== Glucosyl-3-phosphoglycerate synthase (CD630_12170), Clostridioides difficile [Q18B77] ==

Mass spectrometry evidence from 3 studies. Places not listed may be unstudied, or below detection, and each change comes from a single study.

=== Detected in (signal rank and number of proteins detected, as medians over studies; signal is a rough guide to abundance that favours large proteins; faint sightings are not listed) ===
• cultured cells; rank 670 of 1300 (2 studies, 650 to 680)
• cultured cells (Clostridioides difficile with Agathobacter rectalis); rank 1100 of 1700 (1 study)

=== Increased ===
• co-culture with Agathobacter rectalis vs mono-culture, in Clostridioides difficile 630 grown anaerobically in mGAM medium: 1.8x (n=4)